# Plasmodium falciparum Rhoptry neck protein 6 (PF3D7_0214900)

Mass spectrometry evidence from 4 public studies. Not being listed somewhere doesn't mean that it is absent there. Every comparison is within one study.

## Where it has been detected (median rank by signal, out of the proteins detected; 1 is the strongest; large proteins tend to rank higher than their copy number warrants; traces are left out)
* gametocytes | no. 1100 of 4300 (1 study)
* cultured cells (Plasmodium falciparum with Homo sapiens) | no. 1000 of 2500 (1 study)
* cultured cells | no. 2000 of 3800 (2 studies, 1700 to 2300)
* asexual blood stage (Plasmodium falciparum with Homo sapiens) | no. 3800 of 5900 (1 study)